== Cell surface biotinylation enrichment in human KMT2A-rearranged B-cell precursor ALL patient-derived xenograft cells ==

Leukemia cells from six KMT2A (MLL)-rearranged B-cell precursor acute lymphoblastic leukemia patient-derived xenografts were recovered from the spleens of engrafted NSG mice. Intact cells were labelled with a membrane-impermeable amine-reactive biotin so that, in principle, only proteins exposed on the cell surface were tagged. Labelled proteins were captured on NeutrAvidin resin and compared with cells that were mock-treated and then processed identically, so the comparison shows which proteins are specifically captured by the biotin tag rather than sticking to the beads.

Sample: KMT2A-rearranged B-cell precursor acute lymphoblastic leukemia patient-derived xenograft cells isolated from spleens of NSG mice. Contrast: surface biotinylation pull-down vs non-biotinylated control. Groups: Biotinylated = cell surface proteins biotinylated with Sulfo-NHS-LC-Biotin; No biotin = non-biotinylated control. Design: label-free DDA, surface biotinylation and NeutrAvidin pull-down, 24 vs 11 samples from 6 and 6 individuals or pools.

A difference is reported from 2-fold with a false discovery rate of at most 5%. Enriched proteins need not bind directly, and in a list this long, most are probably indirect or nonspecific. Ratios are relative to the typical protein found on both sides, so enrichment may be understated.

Of 1119 proteins compared, 395 were enriched.

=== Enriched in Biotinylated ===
HSP90B1 (Endoplasmin): 74-fold, 12/12 agree; SLC3A2 (Amino acid transporter heavy chain SLC3A2): 48-fold, 8/8 agree; HLA-A (HLA class I histocompatibility antigen, A alpha chain): 35-fold, 20/20 agree; HLA-DRB1 (HLA class II histocompatibility antigen, DRB1 beta chain): 32-fold, 8/8 agree; AHNAK (Neuroblast differentiation-associated protein AHNAK): 32-fold, 4/4 agree; HLA-B (HLA class I histocompatibility antigen, B alpha chain): 31-fold, 16/16 agree; PDIA3 (Protein disulfide-isomerase A3): 30-fold, 12/12 agree; DHX9 (ATP-dependent RNA helicase A): 22-fold, 16/16 agree; PDIA6 (Protein disulfide-isomerase A6): 21-fold, 8/8 agree; FASN (Fatty acid synthase): 16-fold, 4/4 agree; HNRNPR (Heterogeneous nuclear ribonucleoprotein R): 15-fold, 16/16 agree; CCT7 (T-complex protein 1 subunit eta): 15-fold, 4/4 agree; HLA-DRA (HLA class II histocompatibility antigen, DR alpha chain): 15-fold, 12/12 agree; XRCC6 (X-ray repair cross-complementing protein 6): 14-fold, 16/16 agree; SYNCRIP (Heterogeneous nuclear ribonucleoprotein Q): 13-fold, 16/16 agree; CCT2 (T-complex protein 1 subunit beta): 12-fold, 8/8 agree; WDFY4 (WD repeat- and FYVE domain-containing protein 4): 12-fold, 16/16 agree; HNRNPA2B1 (Heterogeneous nuclear ribonucleoproteins A2/B1): 12-fold, 12/12 agree; CCT3 (T-complex protein 1 subunit gamma): 11-fold, 20/20 agree.
GTF2I (General transcription factor II-I): 10-fold, 8/8 agree; NCL (Nucleolin): 10-fold, 8/8 agree; TFRC (Transferrin receptor protein 1): 10-fold, 8/8 agree; GAPDH (Glyceraldehyde-3-phosphate dehydrogenase): 9.4-fold, 24/24 agree; IPO7 (Importin-7): 9.2-fold, 16/16 agree; SF3B3 (Splicing factor 3B subunit 3): 9.2-fold, 8/8 agree; ATP2A2 (Sarcoplasmic/endoplasmic reticulum calcium ATPase 2): 8.7-fold, 16/16 agree; UBA1 (Ubiquitin-like modifier-activating enzyme 1): 8.7-fold, 8/8 agree; ENO1 (Alpha-enolase): 8.5-fold, 16/16 agree; HNRNPA1/HNRNPA1L2 (Heterogeneous nuclear ribonucleoprotein A1): 8.5-fold, 20/20 agree; BCAP31 (B-cell receptor-associated protein 31): 8.4-fold, 4/4 agree; NBEAL2 (Neurobeachin-like protein 2): 8.3-fold, 8/8 agree; HSPA9 (Stress-70 protein, mitochondrial): 8.1-fold, 12/12 agree; CCT6A (T-complex protein 1 subunit zeta): 8.1-fold, 12/12 agree; ERCC6L (DNA excision repair protein ERCC-6-like): 7.8-fold, 4/4 agree; KPNB1 (Importin subunit beta-1): 7.6-fold, 20/20 agree; ERAP1 (Endoplasmic reticulum aminopeptidase 1): 7.6-fold, 16/16 agree; TKT (Transketolase): 7.5-fold, 8/8 agree; VDAC2 (Non-selective voltage-gated ion channel VDAC2): 7.2-fold, 16/16 agree.
DHX15 (ATP-dependent RNA helicase DHX15): 6.7-fold, 16/16 agree; HLA-C (HLA class I histocompatibility antigen, C alpha chain): 6.6-fold, 8/8 agree; RCC2 (Protein RCC2): 6.5-fold, 20/20 agree; HNRNPL (Heterogeneous nuclear ribonucleoprotein L): 6.4-fold, 16/16 agree; LGALS9 (Galectin-9): 6.4-fold, 4/4 agree; DDB1 (DNA damage-binding protein 1): 6.1-fold, 12/12 agree; PRPF8 (Pre-mRNA-processing-splicing factor 8): 6.1-fold, 4/4 agree; CCAR2 (Cell cycle and apoptosis regulator protein 2): 5.9-fold, 20/20 agree; HSPA5 (Endoplasmic reticulum chaperone BiP): 5.8-fold, 20/20 agree; ILF3 (Interleukin enhancer-binding factor 3): 5.5-fold, 12/12 agree; IPO5 (Importin-5): 5.4-fold, 12/12 agree; VAT1L (Synaptic vesicle membrane protein VAT-1 homolog-like): 5.4-fold, 4/4 agree; GCN1 (Stalled ribosome sensor GCN1): 5.3-fold, 20/20 agree; HSPA1B/HSPA1A (Heat shock 70 kDa protein 1B): 5.2-fold, 8/8 agree; NAA15 (N-alpha-acetyltransferase 15, NatA auxiliary subunit): 5.1-fold, 20/20 agree; HMGB1 (High mobility group protein B1): 5.1-fold, 24/24 agree; ATM (Serine-protein kinase ATM): 5.1-fold, 8/8 agree; SMC3 (Structural maintenance of chromosomes protein 3): 5.1-fold, 12/12 agree; ILF2 (Interleukin enhancer-binding factor 2): 5-fold, 16/16 agree.
CSE1L (Exportin-2): 5-fold, 20/20 agree; TCP1 (T-complex protein 1 subunit alpha): 4.9-fold, 20/20 agree; HMGB2 (High mobility group protein B2): 4.9-fold, 16/16 agree; LRPPRC (Leucine-rich PPR motif-containing protein, mitochondrial): 4.8-fold, 20/20 agree; PGK1 (Phosphoglycerate kinase 1): 4.8-fold, 8/8 agree; LMNB1 (Lamin-B1): 4.7-fold, 4/4 agree; CCDC47 (PAT complex subunit CCDC47): 4.7-fold, 12/12 agree; SNRNP200 (U5 small nuclear ribonucleoprotein 200 kDa helicase): 4.7-fold, 24/24 agree; IQGAP1 (Ras GTPase-activating-like protein IQGAP1): 4.6-fold, 16/16 agree; PDS5A (Sister chromatid cohesion protein PDS5 homolog A): 4.6-fold, 24/24 agree; MCM2 (DNA replication licensing factor MCM2): 4.6-fold, 16/16 agree; ATP1A1 (Sodium/potassium-transporting ATPase subunit alpha-1): 4.6-fold, 24/24 agree; HNRNPA3 (Heterogeneous nuclear ribonucleoprotein A3): 4.5-fold, 24/24 agree; HSP90AB2P (Putative heat shock protein HSP 90-beta 2): 4.5-fold, 8/8 agree; AP2A2 (AP-2 complex subunit alpha-2): 4.5-fold, 12/12 agree; HUWE1 (E3 ubiquitin-protein ligase HUWE1): 4.5-fold, 20/20 agree; ATP2A3 (Sarcoplasmic/endoplasmic reticulum calcium ATPase 3): 4.4-fold, 8/8 agree; ALDOA (Fructose-bisphosphate aldolase A): 4.4-fold, 12/12 agree; PTPN6 (Tyrosine-protein phosphatase non-receptor type 6): 4.2-fold, 15/15 agree.
NCAPG (Condensin complex subunit 3): 4.2-fold, 12/12 agree; PKM (Pyruvate kinase PKM): 4.2-fold, 16/16 agree; ERAP2 (Endoplasmic reticulum aminopeptidase 2): 4.1-fold, 4/4 agree; RBBP7 (Histone-binding protein RBBP7): 4.1-fold, 8/8 agree; ACSL1 (Long-chain-fatty-acid--CoA ligase 1): 4-fold, 4/4 agree; ATL3 (Atlastin-3): 4-fold, 8/8 agree; CAT (Catalase): 4-fold, 12/12 agree; SLC25A12 (Electrogenic aspartate/glutamate antiporter SLC25A12, mitochondrial): 3.9-fold, 20/20 agree; EFTUD2 (116 kDa U5 small nuclear ribonucleoprotein component): 3.9-fold, 16/16 agree; CYRIA (CYFIP-related Rac1 interactor A): 3.9-fold, 8/8 agree; STRBP (Spermatid perinuclear RNA-binding protein): 3.8-fold, 4/4 agree; NCAPD2 (Condensin complex subunit 1): 3.8-fold, 20/20 agree; YBX1 (Y-box-binding protein 1): 3.8-fold, 12/12 agree; HSPH1 (Heat shock protein 105 kDa): 3.8-fold, 16/16 agree; PSMB8 (Proteasome subunit beta type-8): 3.8-fold, 8/8 agree; HSPE1 (10 kDa heat shock protein, mitochondrial): 3.7-fold, 12/12 agree; POLR2B (DNA-directed RNA polymerase II subunit RPB2): 3.7-fold, 20/20 agree; FLNA (Filamin-A): 3.6-fold, 20/20 agree; TNPO1 (Transportin-1): 3.5-fold, 8/8 agree.
TOMM70 (Mitochondrial import receptor subunit TOM70): 3.5-fold, 4/4 agree; VPS13C (Intermembrane lipid transfer protein VPS13C): 3.5-fold, 4/4 agree; EEF1D (Elongation factor 1-delta): 3.5-fold, 16/16 agree; POLR2A (DNA-directed RNA polymerase II subunit RPB1): 3.4-fold, 16/16 agree; PHB1 (Prohibitin 1): 3.3-fold, 20/20 agree; CKAP5 (Cytoskeleton-associated protein 5): 3.3-fold, 8/8 agree; DOCK11 (Dedicator of cytokinesis protein 11): 3.3-fold, 12/12 agree; HNRNPUL2 (Heterogeneous nuclear ribonucleoprotein U-like protein 2): 3.3-fold, 20/20 agree; HNRNPD (Heterogeneous nuclear ribonucleoprotein D0): 3.3-fold, 16/16 agree; PPP2R1A (Serine/threonine-protein phosphatase 2A 65 kDa regulatory subunit A alpha isoform): 3.2-fold, 12/12 agree; AGPS (Alkyldihydroxyacetonephosphate synthase, peroxisomal): 3.2-fold, 8/8 agree; CSNK2A1/CSNK2A3 (Casein kinase II subunit alpha): 3.2-fold, 4/4 agree; CD74 (HLA class II histocompatibility antigen gamma chain): 3.2-fold, 16/16 agree; PHB2 (Prohibitin-2): 3.2-fold, 24/24 agree; VDAC3 (Non-selective voltage-gated ion channel VDAC3): 3.1-fold, 24/24 agree; NCLN (BOS complex subunit NCLN): 3.1-fold, 20/20 agree; TUBGCP3 (Gamma-tubulin complex component 3): 3.1-fold, 8/8 agree; CLTC (Clathrin heavy chain 1): 3.1-fold, 20/20 agree; ACAT1 (Acetyl-CoA acetyltransferase, mitochondrial): 3.1-fold, 16/16 agree.
CAPZB (F-actin-capping protein subunit beta): 3.1-fold, 4/4 agree; SHMT2 (Serine hydroxymethyltransferase, mitochondrial): 3-fold, 16/16 agree; SLC1A5 (Neutral amino acid transporter B(0)): 3-fold, 8/8 agree; NCBP1 (Nuclear cap-binding protein subunit 1): 3-fold, 4/4 agree; AIFM1 (Apoptosis-inducing factor 1, mitochondrial): 3-fold, 20/20 agree; IMPDH2 (Inosine-5'-monophosphate dehydrogenase 2): 2.9-fold, 20/20 agree; EIF4G1 (Eukaryotic translation initiation factor 4 gamma 1): 2.9-fold, 16/16 agree; CAMK2D (Calcium/calmodulin-dependent protein kinase type II subunit delta): 2.9-fold, 12/12 agree; MCM6 (DNA replication licensing factor MCM6): 2.9-fold, 20/20 agree; XPO1 (Exportin-1): 2.8-fold, 24/24 agree; EEF2 (Elongation factor 2): 2.8-fold, 20/20 agree; OSBPL8 (Oxysterol-binding protein-related protein 8): 2.8-fold, 16/16 agree; HBA1 (Hemoglobin subunit alpha): 2.8-fold, 20/20 agree; SLC16A1 (Monocarboxylate transporter 1): 2.7-fold, 12/12 agree; RFC5 (Replication factor C subunit 5): 2.7-fold, 16/20 agree; DDOST (Dolichyl-diphosphooligosaccharide--protein glycosyltransferase 48 kDa subunit): 2.6-fold, 8/8 agree; AKAP8L (A-kinase anchor protein 8-like): 2.6-fold, 8/8 agree; OPA1 (Dynamin-like GTPase OPA1, mitochondrial): 2.6-fold, 20/20 agree; ACTR3 (Actin-related protein 3): 2.6-fold, 12/12 agree.
STAT3 (Signal transducer and activator of transcription 3): 2.5-fold, 8/8 agree; CPT1A (Carnitine O-palmitoyltransferase 1, liver isoform): 2.5-fold, 24/24 agree; EMC1 (ER membrane protein complex subunit 1): 2.5-fold, 8/8 agree; PI4KA (Phosphatidylinositol 4-kinase alpha): 2.5-fold, 8/8 agree; RNF213 (E3 ubiquitin-protein ligase RNF213): 2.5-fold, 20/20 agree; PPP6R1 (Serine/threonine-protein phosphatase 6 regulatory subunit 1): 2.4-fold, 16/16 agree; DOCK8 (Dedicator of cytokinesis protein 8): 2.4-fold, 20/20 agree; ELAVL1 (ELAV-like protein 1): 2.4-fold, 8/8 agree; PSMD13 (26S proteasome non-ATPase regulatory subunit 13): 2.3-fold, 16/16 agree; HNRNPDL (Heterogeneous nuclear ribonucleoprotein D-like): 2.3-fold, 8/8 agree; UNC45A (Protein unc-45 homolog A): 2.3-fold, 20/20 agree; USO1 (General vesicular transport factor p115): 2.3-fold, 18/20 agree; HSPA8 (Heat shock cognate 71 kDa protein): 2.3-fold, 24/24 agree; RARS1 (Arginine--tRNA ligase, cytoplasmic): 2.3-fold, 20/20 agree; NME1 (Nucleoside diphosphate kinase A): 2.2-fold, 19/20 agree; TAP1 (Antigen peptide transporter 1): 2.1-fold, 16/16 agree; FARSA (Phenylalanine--tRNA ligase alpha subunit): 2-fold, 24/24 agree; EIF3G (Eukaryotic translation initiation factor 3 subunit G): 2-fold, 20/20 agree.

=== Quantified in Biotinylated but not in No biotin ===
SPN (Leukosialin): 24/24 replicates; CD44 (CD44 antigen): 24/24 replicates; PTPRC (Receptor-type tyrosine-protein phosphatase C): 24/24 replicates; ATP1B3 (Sodium/potassium-transporting ATPase subunit beta-3): 24/24 replicates; CD38 (ADP-ribosyl cyclase/cyclic ADP-ribose hydrolase 1): 24/24 replicates; BSG (Basigin): 24/24 replicates; CD99 (CD99 antigen): 24/24 replicates; CANX (Calnexin): 24/24 replicates; HLA-DPA1 (HLA class II histocompatibility antigen, DP alpha 1 chain): 23/24 replicates; SET/SETSIP (Protein SET): 24/24 replicates; CD47 (Leukocyte surface antigen CD47): 24/24 replicates; ITGA4 (Integrin alpha-4): 24/24 replicates; MPZL1 (Myelin protein zero-like protein 1): 23/24 replicates; GANAB (Neutral alpha-glucosidase AB): 24/24 replicates; SNRPD1 (Small nuclear ribonucleoprotein Sm D1): 24/24 replicates; RAB6A/RAB6B (Ras-related protein Rab-6A): 20/24 replicates; PPIB (Peptidyl-prolyl cis-trans isomerase B): 24/24 replicates; CCT8 (T-complex protein 1 subunit theta): 24/24 replicates; C1QBP (Complement component 1 Q subcomponent-binding protein, mitochondrial): 24/24 replicates; KIFC1 (Kinesin-like protein KIFC1): 21/24 replicates; PTPRCAP (Protein tyrosine phosphatase receptor type C-associated protein): 24/24 replicates; PLXNB2 (Plexin-B2): 24/24 replicates; VDAC1 (Non-selective voltage-gated ion channel VDAC1): 24/24 replicates.
P4HB (Protein disulfide-isomerase): 24/24 replicates; ITGB2 (Integrin beta-2): 24/24 replicates; ITGB1 (Integrin beta-1): 24/24 replicates; ADAM10 (Disintegrin and metalloproteinase domain-containing protein 10): 24/24 replicates; CD9 (CD9 antigen): 23/24 replicates; KIF11 (Kinesin-like protein KIF11): 20/24 replicates; COX6A1 (Cytochrome c oxidase subunit 6A1, mitochondrial): 22/24 replicates; RTN3 (Reticulon-3): 24/24 replicates; TMX1 (Thioredoxin-related transmembrane protein 1): 24/24 replicates; ERP29 (Endoplasmic reticulum resident protein 29): 24/24 replicates; ADGRE5 (Adhesion G protein-coupled receptor E5): 24/24 replicates; MDH2 (Malate dehydrogenase, mitochondrial): 24/24 replicates; HLA-DPB1 (HLA class II histocompatibility antigen, DP beta 1 chain): 24/24 replicates; ACTR1A (Alpha-centractin): 24/24 replicates; EVI2B (Protein EVI2B): 24/24 replicates; PRKCSH (Glucosidase 2 subunit beta): 24/24 replicates; XRCC5 (X-ray repair cross-complementing protein 5): 24/24 replicates; ANP32E (Acidic leucine-rich nuclear phosphoprotein 32 family member E): 24/24 replicates; CAP1 (Adenylyl cyclase-associated protein 1): 24/24 replicates; TLN1 (Talin-1): 24/24 replicates; RTN4 (Reticulon-4): 24/24 replicates; AHCY (Adenosylhomocysteinase): 24/24 replicates; HNRNPAB (Heterogeneous nuclear ribonucleoprotein A/B): 24/24 replicates.
SLC44A1 (Choline transporter-like protein 1): 23/24 replicates; ARHGDIB (Rho GDP-dissociation inhibitor 2): 24/24 replicates; PFN1 (Profilin-1): 23/24 replicates; PSMA4 (Proteasome subunit alpha type-4): 23/24 replicates; SLC7A5 (Large neutral amino acids transporter small subunit 1): 24/24 replicates; SEPTIN7 (Septin-7): 24/24 replicates; ANP32B (Acidic leucine-rich nuclear phosphoprotein 32 family member B): 24/24 replicates; PPM1G (Protein phosphatase 1G): 24/24 replicates; METTL13 (eEF1A lysine and N-terminal methyltransferase): 23/24 replicates; CD72 (B-cell differentiation antigen CD72): 24/24 replicates; PRPF19 (Pre-mRNA-processing factor 19): 24/24 replicates; HAT1 (Histone acetyltransferase type B catalytic subunit): 24/24 replicates; PDIA4 (Protein disulfide-isomerase A4): 24/24 replicates; CORO1A (Coronin-1A): 24/24 replicates; AK2 (Adenylate kinase 2, mitochondrial): 24/24 replicates; CYCS (Cytochrome c): 24/24 replicates; SNRPE (Small nuclear ribonucleoprotein E): 21/24 replicates; SEPTIN6 (Septin-6): 24/24 replicates; SLC44A2 (Choline transporter-like protein 2): 24/24 replicates; RAB7A (Ras-related protein Rab-7a): 24/24 replicates; LILRB1 (Leukocyte immunoglobulin-like receptor subfamily B member 1): 20/24 replicates; HLA-E (HLA class I histocompatibility antigen, alpha chain E): 23/24 replicates; ACLY (ATP-citrate synthase): 24/24 replicates.
RBBP4 (Histone-binding protein RBBP4): 24/24 replicates; F11R (Junctional adhesion molecule A): 23/24 replicates; PRMT1 (Protein arginine N-methyltransferase 1): 24/24 replicates; SLC4A7 (Sodium bicarbonate cotransporter 3): 24/24 replicates; COX4I1 (Cytochrome c oxidase subunit 4 isoform 1, mitochondrial): 22/24 replicates; VCP (Transitional endoplasmic reticulum ATPase): 24/24 replicates; CLN6 (Ceroid-lipofuscinosis neuronal protein 6): 21/24 replicates; SYPL1 (Synaptophysin-like protein 1): 23/24 replicates; CPOX (Oxygen-dependent coproporphyrinogen-III oxidase, mitochondrial): 24/24 replicates; ACTN4 (Alpha-actinin-4): 24/24 replicates; PGAM1 (Phosphoglycerate mutase 1): 22/24 replicates; DOCK10 (Dedicator of cytokinesis protein 10): 21/24 replicates; AAAS (Aladin): 23/24 replicates; PAICS (Bifunctional phosphoribosylaminoimidazole carboxylase/phosphoribosylaminoimidazole succinocarboxamide synthetase): 24/24 replicates; NUDT21 (Cleavage and polyadenylation specificity factor subunit 5): 24/24 replicates; ESYT1 (Extended synaptotagmin-1): 24/24 replicates; NPTN (Neuroplastin): 24/24 replicates; PSMB1 (Proteasome subunit beta type-1): 24/24 replicates; H2AZ2/H2AZ1 (Histone H2A.V): 23/24 replicates; GPAA1 (GPI-anchor transamidase component GPAA1): 23/24 replicates; TMX3 (Protein disulfide-isomerase TMX3): 24/24 replicates; MYADM (Myeloid-associated differentiation marker): 22/24 replicates; ANXA6 (Annexin A6): 24/24 replicates.
VAMP8 (Vesicle-associated membrane protein 8): 22/24 replicates; ITGAL (Integrin alpha-L): 20/24 replicates; CHCHD2/CHCHD2P9 (Coiled-coil-helix-coiled-coil-helix domain-containing protein 2): 23/24 replicates; HNRNPH2 (Heterogeneous nuclear ribonucleoprotein H2): 22/24 replicates; PRNP (Major prion protein): 22/24 replicates; PRDX3 (Thioredoxin-dependent peroxide reductase, mitochondrial): 23/24 replicates; SNRPD2 (Small nuclear ribonucleoprotein Sm D2): 24/24 replicates; PSME1 (Proteasome activator complex subunit 1): 24/24 replicates; MGST3 (Glutathione S-transferase 3, mitochondrial): 24/24 replicates; CNDP2 (Cytosolic non-specific dipeptidase): 24/24 replicates; ERO1A (ERO1-like protein alpha): 23/24 replicates; TMEM43 (Transmembrane protein 43): 24/24 replicates; RER1 (Protein RER1): 24/24 replicates; CS (Citrate synthase, mitochondrial): 23/24 replicates; PEBP1 (Phosphatidylethanolamine-binding protein 1): 24/24 replicates; HPRT1 (Hypoxanthine-guanine phosphoribosyltransferase): 22/24 replicates; NDUFAB1 (Acyl carrier protein, mitochondrial): 21/24 replicates; TMEM30A (Cell cycle control protein 50A): 24/24 replicates; EIF3M (Eukaryotic translation initiation factor 3 subunit M): 23/24 replicates; SLC1A4 (Neutral amino acid transporter A): 24/24 replicates; FUBP1 (Far upstream element-binding protein 1): 24/24 replicates; STAG2 (Cohesin subunit SA-2): 24/24 replicates; PSME3 (Proteasome activator complex subunit 3): 24/24 replicates.
ARL6IP5 (PRA1 family protein 3): 24/24 replicates; NUDC (Nuclear migration protein nudC): 22/24 replicates; ITGA5 (Integrin alpha-5): 20/24 replicates; STEAP3 (Metalloreductase STEAP3): 21/24 replicates; HLA-DQB1 (HLA class II histocompatibility antigen, DQ beta 1 chain): 22/24 replicates; MLEC (Malectin): 24/24 replicates; OGFR (Opioid growth factor receptor): 21/24 replicates; HSD17B4 (Peroxisomal multifunctional enzyme type 2): 24/24 replicates; CYB5A (Cytochrome b5): 23/24 replicates; ICAM2 (Intercellular adhesion molecule 2): 24/24 replicates; CISD2 (CDGSH iron-sulfur domain-containing protein 2): 24/24 replicates; GOT2 (Aspartate aminotransferase, mitochondrial): 24/24 replicates; INSR (Insulin receptor): 24/24 replicates; SEPTIN2 (Septin-2): 24/24 replicates; HYOU1 (Hypoxia up-regulated protein 1): 24/24 replicates; SF3A1 (Splicing factor 3A subunit 1): 24/24 replicates; MBOAT7 (Membrane-bound acylglycerophosphatidylinositol O-acyltransferase MBOAT7): 24/24 replicates; SNRNP70 (U1 small nuclear ribonucleoprotein 70 kDa): 24/24 replicates; MDH1 (Malate dehydrogenase, cytoplasmic): 22/24 replicates; DNPEP (Aspartyl aminopeptidase): 24/24 replicates; PSMB4 (Proteasome subunit beta type-4): 21/24 replicates; SFPQ (Splicing factor, proline- and glutamine-rich): 23/24 replicates; SF3A2 (Splicing factor 3A subunit 2): 23/24 replicates.
SEPTIN11 (Septin-11): 24/24 replicates; NACA (Nascent polypeptide-associated complex subunit alpha, muscle-specific form): 21/24 replicates; STIP1 (Stress-induced-phosphoprotein 1): 24/24 replicates; PSMD14 (26S proteasome non-ATPase regulatory subunit 14): 23/24 replicates; PSMA3 (Proteasome subunit alpha type-3): 24/24 replicates; CYB5R3 (NADH-cytochrome b5 reductase 3): 24/24 replicates; SNRNP40 (U5 small nuclear ribonucleoprotein 40 kDa protein): 22/24 replicates; MGMT (Methylated-DNA--protein-cysteine methyltransferase): 21/24 replicates; CAPNS1 (Calpain small subunit 1): 22/24 replicates; ARHGDIA (Rho GDP-dissociation inhibitor 1): 23/24 replicates; TMT1A (Thiol S-methyltransferase TMT1A): 22/24 replicates; VAPA (Vesicle-associated membrane protein-associated protein A): 24/24 replicates; GLUD1/GLUD2 (Glutamate dehydrogenase 1, mitochondrial): 24/24 replicates; DNAJB11 (DnaJ homolog subfamily B member 11): 24/24 replicates; TMX4 (Thioredoxin-related transmembrane protein 4): 24/24 replicates; GSPT1 (Eukaryotic peptide chain release factor GTP-binding subunit ERF3A): 24/24 replicates; TMED9 (Transmembrane emp24 domain-containing protein 9): 22/24 replicates; CD109 (CD109 antigen): 20/24 replicates; GNAI3 (Guanine nucleotide-binding protein G(i) subunit alpha-3): 20/24 replicates; CHP1 (Calcineurin B homologous protein 1): 24/24 replicates; POLE (DNA polymerase epsilon catalytic subunit A): 23/24 replicates; COMT (Catechol O-methyltransferase): 24/24 replicates; BZW2 (eIF5-mimic protein 1): 24/24 replicates.
FH (Fumarate hydratase, mitochondrial): 23/24 replicates; COX5B (Cytochrome c oxidase subunit 5B, mitochondrial): 24/24 replicates; TMEM165 (Putative divalent cation/proton antiporter TMEM165): 22/24 replicates; DLST (Dihydrolipoyllysine-residue succinyltransferase component of 2-oxoglutarate dehydrogenase complex, mitochondrial): 24/24 replicates; KTN1 (Kinectin): 24/24 replicates; EPB41 (Protein 4.1): 24/24 replicates; GNB2 (Guanine nucleotide-binding protein G(I)/G(S)/G(T) subunit beta-2): 21/24 replicates; ALDOC (Fructose-bisphosphate aldolase C): 22/24 replicates; SCP2 (Sterol carrier protein 2): 24/24 replicates; NUBP2 (Cytosolic Fe-S cluster assembly factor NUBP2): 22/24 replicates; SF3A3 (Splicing factor 3A subunit 3): 24/24 replicates; GDI2 (Rab GDP dissociation inhibitor beta): 24/24 replicates; SURF4 (Surfeit locus protein 4): 20/24 replicates; MOB1A/MOB1B (MOB kinase activator 1A): 24/24 replicates; LMAN1 (Protein ERGIC-53): 22/24 replicates; NUMA1 (Nuclear mitotic apparatus protein 1): 22/24 replicates; EIF2S1 (Eukaryotic translation initiation factor 2 subunit 1): 21/24 replicates; DYNLL1 (Dynein light chain 1, cytoplasmic): 24/24 replicates; ACO2 (Aconitate hydratase, mitochondrial): 24/24 replicates; TMED7 (Transmembrane emp24 domain-containing protein 7): 22/24 replicates; CAPRIN1 (Caprin-1): 22/24 replicates; DUT (Deoxyuridine 5'-triphosphate nucleotidohydrolase, mitochondrial): 24/24 replicates; SYNE2 (Nesprin-2): 20/24 replicates.
RAB2A (Ras-related protein Rab-2A): 24/24 replicates; GPD2 (Glycerol-3-phosphate dehydrogenase, mitochondrial): 24/24 replicates; MARCHF5 (E3 ubiquitin-protein ligase MARCHF5): 21/24 replicates; BRCC3 (Lys-63-specific deubiquitinase BRCC36): 23/24 replicates; RPA1 (Replication protein A 70 kDa DNA-binding subunit): 24/24 replicates; COX5A (Cytochrome c oxidase subunit 5A, mitochondrial): 21/24 replicates; SLC12A7 (Solute carrier family 12 member 7): 23/24 replicates; TALDO1 (Transaldolase): 23/24 replicates; PSMA2 (Proteasome subunit alpha type-2): 24/24 replicates; HNRNPUL1 (Heterogeneous nuclear ribonucleoprotein U-like protein 1): 24/24 replicates; MRPL4 (Large ribosomal subunit protein uL4m): 24/24 replicates; SEC63 (Translocation protein SEC63 homolog): 24/24 replicates; MPDU1 (Mannose-P-dolichol utilization defect 1 protein): 23/24 replicates; NCSTN (Nicastrin): 22/24 replicates; RBM25 (RNA-binding protein 25): 24/24 replicates; MON2 (Protein MON2 homolog): 21/24 replicates; MRPS22 (Small ribosomal subunit protein mS22): 21/24 replicates; RFC2 (Replication factor C subunit 2): 24/24 replicates; CDIPT (CDP-diacylglycerol--inositol 3-phosphatidyltransferase): 23/24 replicates; SF3B5 (Splicing factor 3B subunit 5): 24/24 replicates; CBX3 (Chromobox protein homolog 3): 24/24 replicates; CPSF6 (Cleavage and polyadenylation specificity factor subunit 6): 24/24 replicates; FADS2 (Acyl-CoA 6-desaturase): 20/24 replicates.
UGGT1 (UDP-glucose:glycoprotein glucosyltransferase 1): 24/24 replicates; NELFCD (Negative elongation factor C/D): 24/24 replicates; SOAT1 (Sterol O-acyltransferase 1): 24/24 replicates; DLD (Dihydrolipoyl dehydrogenase, mitochondrial): 24/24 replicates; BUB3 (Mitotic checkpoint protein BUB3): 24/24 replicates; SNRPA1 (U2 small nuclear ribonucleoprotein A'): 23/24 replicates; POLD2 (DNA polymerase delta subunit 2): 24/24 replicates; TXNDC5 (Thioredoxin domain-containing protein 5): 24/24 replicates; APEX1 (DNA repair nuclease/redox regulator APEX1): 24/24 replicates; XPO5 (Exportin-5): 24/24 replicates; TKFC (Triokinase/FMN cyclase): 24/24 replicates; DNAJC11 (DnaJ homolog subfamily C member 11): 24/24 replicates; TARS1 (Threonine--tRNA ligase 1, cytoplasmic): 23/24 replicates; MTA2 (Metastasis-associated protein MTA2): 24/24 replicates; UGP2 (UTP--glucose-1-phosphate uridylyltransferase): 24/24 replicates; LY75 (Lymphocyte antigen 75): 24/24 replicates; GEMIN4 (Gem-associated protein 4): 24/24 replicates; SLC2A1 (Solute carrier family 2, facilitated glucose transporter member 1): 22/24 replicates; MRPL12 (Large ribosomal subunit protein bL12m): 23/24 replicates; ABCD3 (ATP-binding cassette sub-family D member 3): 24/24 replicates; PIGK (GPI-anchor transamidase): 24/24 replicates; PSMB2 (Proteasome subunit beta type-2): 21/24 replicates; ZNF207 (BUB3-interacting and GLEBS motif-containing protein ZNF207): 21/24 replicates.
PGD (6-phosphogluconate dehydrogenase, decarboxylating): 24/24 replicates; GART (Trifunctional purine biosynthetic protein adenosine-3): 23/24 replicates; PSMD8 (26S proteasome non-ATPase regulatory subunit 8): 21/24 replicates; NAA10 (N-alpha-acetyltransferase 10): 20/24 replicates; USP7 (Ubiquitin carboxyl-terminal hydrolase 7): 24/24 replicates; ANO6 (Anoctamin-6): 24/24 replicates; PABPC4 (Polyadenylate-binding protein 4): 22/24 replicates; PPP4R3A (Serine/threonine-protein phosphatase 4 regulatory subunit 3A): 21/24 replicates; WASHC5 (WASH complex subunit 5): 24/24 replicates; GRB2 (Growth factor receptor-bound protein 2): 22/24 replicates; HMOX2 (Heme oxygenase 2): 20/24 replicates; U2SURP (U2 snRNP-associated SURP motif-containing protein): 24/24 replicates; CALU (Calumenin): 24/24 replicates; PSMB3 (Proteasome subunit beta type-3): 23/24 replicates.

Many classic leukocyte surface proteins are captured only or mainly after biotinylation, including HLA class I and II chains, SLC3A2, the transferrin receptor, CD38, CD44, CD45 (PTPRC), CD47, CD99, leukosialin and integrin alpha-4. Enrichment alone does not prove surface location: ER chaperones such as endoplasmin, calnexin and protein disulfide-isomerases, and nuclear RNA-binding proteins such as DHX9, nucleolin and hnRNPs, are also enriched, most likely from labelling of damaged cells or co-purification with tagged proteins. The many replicate columns are technical repeats from only six PDX samples, so they are not independent individuals. The cells are human leukemia blasts grown in mice, so the sample may include a small fraction of mouse cells.